**kank2 – KN motif and ankyrin repeat domain-containing protein 2 in Danio rerio**

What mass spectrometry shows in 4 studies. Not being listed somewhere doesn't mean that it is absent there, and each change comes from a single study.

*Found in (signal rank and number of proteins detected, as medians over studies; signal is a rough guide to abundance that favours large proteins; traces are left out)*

- ventricle | #1000 of 5000 (1 study)
- atrium | #1200 of 5300 (1 study)
- PAC2 cells | #2900 of 6400 (1 study)
- larva | #4000 of 6000 (1 study)
- larval trunk | #3900 of 5700 (1 study)